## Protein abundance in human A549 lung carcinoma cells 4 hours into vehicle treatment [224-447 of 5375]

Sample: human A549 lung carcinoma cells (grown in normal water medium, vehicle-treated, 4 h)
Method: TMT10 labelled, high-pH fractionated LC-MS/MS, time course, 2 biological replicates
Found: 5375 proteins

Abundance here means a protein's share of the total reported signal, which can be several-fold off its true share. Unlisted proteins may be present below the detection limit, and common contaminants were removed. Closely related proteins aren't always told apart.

Lamin-B2 (LMNB2): 0.076%; Double-stranded RNA-specific adenosine deaminase (ADAR): 0.076%; Heterogeneous nuclear ribonucleoprotein A1 (HNRNPA1/HNRNPA1L2): 0.076%; Proliferating cell nuclear antigen (PCNA): 0.076%; Large ribosomal subunit protein eL34 (RPL34): 0.076%; T-complex protein 1 subunit eta (CCT7): 0.076%; Heat shock protein family A (Hsp70) member 1A (HSPA1A): 0.075%; Probable ATP-dependent RNA helicase DDX5 (DDX5): 0.075%; Prohibitin-2 (PHB2): 0.075%; 26S proteasome regulatory subunit 7 (PSMC2): 0.075%; WD repeat-containing protein 1 (WDR1): 0.075%; Zinc finger CCCH domain-containing protein 15 (ZC3H15): 0.074%; Exportin-1 (XPO1): 0.074%; Adenosylhomocysteinase (AHCY): 0.074%; Exosome RNA helicase MTR4 (MTREX): 0.074%; Eukaryotic translation initiation factor 2 subunit 2 (EIF2S2): 0.074%; DNA mismatch repair protein Msh6 (MSH6): 0.074%.
T-complex protein 1 subunit alpha (TCP1): 0.073%; ATP-dependent RNA helicase DDX1 (DDX1): 0.073%; Glutamine--tRNA ligase (QARS1): 0.073%; Annexin A5 (ANXA5): 0.073%; DNA replication licensing factor MCM2 (MCM2): 0.073%; Integrin alpha-V (ITGAV): 0.073%; Gem-associated protein 5 (GEMIN5): 0.073%; Importin-5 (IPO5): 0.072%; DNA topoisomerase 1 (TOP1): 0.072%; Nuclear pore complex protein Nup98-Nup96 (NUP98): 0.072%; Glutathione S-transferase P (GSTP1): 0.072%; Aldo-keto reductase family 1 member C2 (AKR1C2): 0.072%; Multidrug resistance-associated protein 1 (ABCC1): 0.072%; Large ribosomal subunit protein eL6 (RPL6): 0.072%; 5'-3' exoribonuclease 2 (XRN2): 0.071%; ATP-binding cassette sub-family F member 2 (ABCF2): 0.071%; Large ribosomal subunit protein uL18 (RPL5): 0.07%.
DNA topoisomerase 2-beta (TOP2B): 0.07%; Small ribosomal subunit protein eS19 (RPS19): 0.07%; RNA-binding protein 14 (RBM14): 0.07%; 14-3-3 protein zeta/delta (YWHAZ): 0.069%; Eukaryotic translation initiation factor 3 subunit C (EIF3C/EIF3CL): 0.069%; Glycogen phosphorylase, liver form (PYGL): 0.069%; Annexin (ANXA6): 0.069%; ATP-dependent RNA helicase DHX15 (DHX15): 0.069%; Adenylyl cyclase-associated protein 1 (CAP1): 0.068%; CD44 antigen (CD44): 0.068%; Protein-glutamine gamma-glutamyltransferase 2 (TGM2): 0.068%; Tropomyosin alpha-1 chain (TPM1): 0.068%; Hepatoma-derived growth factor (HDGF): 0.068%; Obg-like ATPase 1 (OLA1): 0.067%; Ubiquitin carboxyl-terminal hydrolase 14 (USP14): 0.067%; Splicing factor 3B subunit 1 (SF3B1): 0.067%; Heterogeneous nuclear ribonucleoprotein L (HNRNPL): 0.067%.
N-alpha-acetyltransferase 15, NatA auxiliary subunit (NAA15): 0.067%; RNA cytosine C(5)-methyltransferase NSUN2 (NSUN2): 0.067%; ADP/ATP translocase 3 (SLC25A6): 0.067%; Glutamate dehydrogenase 1, mitochondrial (GLUD1): 0.067%; Fascin (FSCN1): 0.067%; RNA-binding motif protein, X chromosome (RBMX): 0.066%; 182 kDa tankyrase-1-binding protein (TNKS1BP1): 0.066%; Electron transfer flavoprotein subunit alpha, mitochondrial (ETFA): 0.066%; Dynamin-1-like protein (DNM1L): 0.066%; Small ribosomal subunit protein eS4, X isoform (RPS4X): 0.066%; Kynureninase (KYNU): 0.066%; Heat shock protein 75 kDa, mitochondrial (TRAP1): 0.066%; Threonine--tRNA ligase 1, cytoplasmic (TARS1): 0.066%; Signal transducer and activator of transcription 1-alpha/beta (STAT1): 0.066%; Poly(rC)-binding protein 1 (PCBP1): 0.065%; AP-2 complex subunit beta (AP2B1): 0.065%; Prefoldin subunit 3 (VBP1): 0.065%.
Insulin-like growth factor 2 mRNA-binding protein 1 (IGF2BP1): 0.065%; B-cell receptor-associated protein 31 (BCAP31): 0.065%; 10 kDa heat shock protein, mitochondrial (HSPE1): 0.065%; 26S proteasome non-ATPase regulatory subunit 1 (PSMD1): 0.064%; Protein flightless-1 homolog (FLII): 0.064%; Valine--tRNA ligase (VARS1): 0.064%; ATP-dependent 6-phosphofructokinase, platelet type (PFKP): 0.064%; Sulfide:quinone oxidoreductase, mitochondrial (SQOR): 0.063%; ATP-dependent RNA helicase DDX18 (DDX18): 0.063%; 14-3-3 protein sigma (SFN): 0.063%; Tyrosine-protein kinase BAZ1B (BAZ1B): 0.063%; Ribonucleoside-diphosphate reductase large subunit (RRM1): 0.063%; Fatty acid CoA ligase Acsl3 (ACSL3): 0.063%; Serine/threonine-protein phosphatase 2A 65 kDa regulatory subunit A alpha isoform (PPP2R1A): 0.063%; Major vault protein (MVP): 0.063%; Large ribosomal subunit protein eL24 (RPL24): 0.063%; Isoleucine--tRNA ligase, mitochondrial (IARS2): 0.063%.
116 kDa U5 small nuclear ribonucleoprotein component (EFTUD2): 0.063%; Thioredoxin reductase 1, cytoplasmic (TXNRD1): 0.062%; Non-selective voltage-gated ion channel VDAC2 (VDAC2): 0.062%; Nicotinamide phosphoribosyltransferase (NAMPT): 0.062%; Malate dehydrogenase, cytoplasmic (MDH1): 0.062%; Eukaryotic translation initiation factor 2 subunit 3 (EIF2S3/EIF2S3B): 0.062%; ATP synthase F(1) complex subunit beta, mitochondrial (ATP5F1B): 0.062%; CAP-Gly domain-containing linker protein 1 (CLIP1): 0.062%; CCR4-NOT transcription complex subunit 1 (CNOT1): 0.062%; Leukotriene A-4 hydrolase (LTA4H): 0.062%; Small ribosomal subunit protein uS9 (RPS16): 0.062%; Vesicle-fusing ATPase (NSF): 0.061%; Tropomyosin alpha-3 chain (TPM3): 0.061%; General transcription factor II-I (GTF2I): 0.061%; SERPINE1 mRNA-binding protein 1 (SERBP1): 0.061%; Cell cycle and apoptosis regulator protein 2 (CCAR2): 0.061%; Phosphoglucomutase-1 (PGM1): 0.061%.
Thioredoxin (TXN): 0.061%; Eukaryotic translation initiation factor 5A-1 (EIF5A/EIF5AL1): 0.061%; EH domain-containing protein 1 (EHD1): 0.06%; Procollagen-lysine,2-oxoglutarate 5-dioxygenase 2 (PLOD2): 0.06%; Elongation factor Tu, mitochondrial (TUFM): 0.06%; Eukaryotic peptide chain release factor GTP-binding subunit ERF3A (GSPT1): 0.06%; Small ribosomal subunit protein uS7 (RPS5): 0.06%; Cytochrome b-c1 complex subunit 2, mitochondrial (UQCRC2): 0.06%; Elongation factor 1-delta (EEF1D): 0.06%; Lamina-associated polypeptide 2, isoform alpha (TMPO): 0.06%; Proteasome subunit alpha type-1 (PSMA1): 0.059%; Catenin delta-1 (CTNND1): 0.059%; Succinate dehydrogenase [ubiquinone] flavoprotein subunit, mitochondrial (SDHA): 0.059%; Protein RRP5 homolog (PDCD11): 0.059%; Dynamin-1 (DNM1): 0.059%; Mitochondrial import receptor subunit TOM70 (TOMM70): 0.059%; A-kinase anchor protein 12 (AKAP12): 0.059%.
Signal recognition particle subunit SRP54 (SRP54): 0.059%; Coatomer subunit delta (ARCN1): 0.059%; DNA replication licensing factor MCM5 (MCM5): 0.059%; Serine/arginine-rich splicing factor 6 (SRSF6): 0.059%; La-related protein 1 (LARP1): 0.059%; Small ribosomal subunit protein uS4 (RPS9): 0.059%; Small ribosomal subunit protein uS5 (RPS2): 0.059%; Heterogeneous nuclear ribonucleoprotein U-like protein 2 (HNRNPUL2): 0.059%; Methionine--tRNA ligase, cytoplasmic (MARS1): 0.059%; RuvB-like 2 (RUVBL2): 0.059%; Cullin-4B (CUL4B): 0.059%; Alpha-aminoadipic semialdehyde dehydrogenase (ALDH7A1): 0.059%; Nuclear pore complex protein Nup205 (NUP205): 0.059%; Golgin subfamily A member 4 (GOLGA4): 0.059%; Coronin-1C (CORO1C): 0.058%; Band 4.1-like protein 2 (EPB41L2): 0.058%; Eukaryotic translation initiation factor 3 subunit B (EIF3B): 0.058%.
Nuclear migration protein nudC (NUDC): 0.058%; Coatomer subunit beta' (COPB2): 0.058%; Trifunctional enzyme subunit beta, mitochondrial (HADHB): 0.058%; Eukaryotic translation initiation factor 3 subunit J (EIF3J): 0.058%; Ribosomal L1 domain-containing protein 1 (RSL1D1): 0.058%; CTP synthase 1 (CTPS1): 0.058%; SEC23-interacting protein (SEC23IP): 0.058%; Zinc finger CCCH-type antiviral protein 1 (ZC3HAV1): 0.058%; Cullin-1 (CUL1): 0.057%; Importin-7 (IPO7): 0.057%; DNA replication licensing factor MCM7 (MCM7): 0.057%; Glutathione S-transferase omega-1 (GSTO1): 0.057%; Glycine--tRNA ligase (GARS1): 0.057%; Regulator of nonsense transcripts 1 (UPF1): 0.057%; Puromycin-sensitive aminopeptidase (NPEPPS): 0.057%; Charged multivesicular body protein 2b (CHMP2B): 0.057%; Protein phosphatase 1G (PPM1G): 0.057%.
Fumarate hydratase, mitochondrial (FH): 0.056%; Pre-mRNA-processing factor 6 (PRPF6): 0.056%; Phosphoglycerate mutase 1 (PGAM1): 0.056%; Large ribosomal subunit protein eL20 (RPL18A): 0.056%; Aspartate aminotransferase, mitochondrial (GOT2): 0.056%; Small ribosomal subunit protein uS13 (RPS18): 0.056%; Dolichyl-diphosphooligosaccharide--protein glycosyltransferase subunit 1 (RPN1): 0.056%; Large ribosomal subunit protein uL30 (RPL7): 0.056%; Telomere-associated protein RIF1 (RIF1): 0.056%; Poly(U)-binding-splicing factor PUF60 (PUF60): 0.056%; Pinin (PNN): 0.056%; Peroxisomal multifunctional enzyme type 2 (HSD17B4): 0.056%; Carbamoyl-phosphate synthase [ammonia], mitochondrial (CPS1): 0.056%; Golgin subfamily B member 1 (GOLGB1): 0.056%; Histone H1.3 (H1-3): 0.056%; 26S proteasome regulatory subunit 6A (PSMC3): 0.055%; STE20-like serine/threonine-protein kinase (SLK): 0.055%.
Nucleolar transcription factor 1 (UBTF): 0.055%; Small ribosomal subunit protein eS6 (RPS6): 0.055%; RNA polymerase II-associated protein 3 (RPAP3): 0.055%; Prostaglandin E synthase 3 (PTGES3): 0.055%; Tropomodulin-3 (TMOD3): 0.055%; Protein unc-45 homolog A (UNC45A): 0.055%; Calpain-2 catalytic subunit (CAPN2): 0.055%; Hydroxymethylglutaryl-CoA synthase, cytoplasmic (HMGCS1): 0.055%; Caldesmon (CALD1): 0.055%; Splicing factor 3A subunit 1 (SF3A1): 0.055%; Glutaminase kidney isoform, mitochondrial (GLS): 0.055%; Endothelial differentiation-related factor 1 (EDF1): 0.055%; Large ribosomal subunit protein eL33 (RPL35A): 0.055%; Eukaryotic translation initiation factor 3 subunit E (EIF3E): 0.055%; Radixin (RDX): 0.054%; Keratin, type I cytoskeletal 19 (KRT19): 0.054%; Myosin phosphatase Rho-interacting protein (MPRIP): 0.054%.
Tensin-3 (TNS3): 0.054%; ATP-dependent DNA helicase Q1 (RECQL): 0.054%; Cysteine and histidine-rich domain-containing protein 1 (CHORDC1): 0.054%; GMP synthase [glutamine-hydrolyzing] (GMPS): 0.054%; H/ACA ribonucleoprotein complex subunit DKC1 (DKC1): 0.054%; Probable ATP-dependent RNA helicase DDX23 (DDX23): 0.054%; Polyribonucleotide nucleotidyltransferase 1, mitochondrial (PNPT1): 0.054%; Early endosome antigen 1 (EEA1): 0.053%; CCAAT/enhancer-binding protein zeta (CEBPZ): 0.053%; NADPH--cytochrome P450 reductase (POR): 0.053%; Echinoderm microtubule-associated protein-like 4 (EML4): 0.053%; RNA-binding protein FXR1 (FXR1): 0.053%; Heterogeneous nuclear ribonucleoprotein A/B (HNRNPAB): 0.053%; Phosphoserine aminotransferase (PSAT1): 0.053%; Ankycorbin (RAI14): 0.053%; Heat shock protein beta-1 (HSPB1): 0.053%; Glutathione reductase, mitochondrial (GSR): 0.053%.
RNA-binding protein Raly (RALY): 0.053%; Calpain-1 catalytic subunit (CAPN1): 0.053%; NADH-ubiquinone oxidoreductase 75 kDa subunit, mitochondrial (NDUFS1): 0.053%; Arginine--tRNA ligase, cytoplasmic (RARS1): 0.053%; ATP-dependent RNA helicase DDX42 (DDX42): 0.052%; Peroxiredoxin-6 (PRDX6): 0.052%; Zinc finger protein 638 (ZNF638): 0.052%; Replication protein A 70 kDa DNA-binding subunit (RPA1): 0.052%; Heterogeneous nuclear ribonucleoprotein H (HNRNPH1): 0.052%; AP-3 complex subunit beta-1 (AP3B1): 0.052%; Histone H2AX (H2AX): 0.052%; Heterogeneous nuclear ribonucleoprotein A3 (HNRNPA3): 0.052%; Neurolysin, mitochondrial (NLN): 0.052%; Heterogeneous nuclear ribonucleoprotein A0 (HNRNPA0): 0.052%; Signal recognition particle subunit SRP68 (SRP68): 0.052%; Phenylalanine--tRNA ligase beta subunit (FARSB): 0.052%; Solute carrier family 25 member 3 (SLC25A3): 0.052%.
Nuclear protein localization protein 4 homolog (NPLOC4): 0.052%; Eukaryotic translation initiation factor 2 subunit 1 (EIF2S1): 0.052%; Clustered mitochondria homolog (CLUH): 0.051%.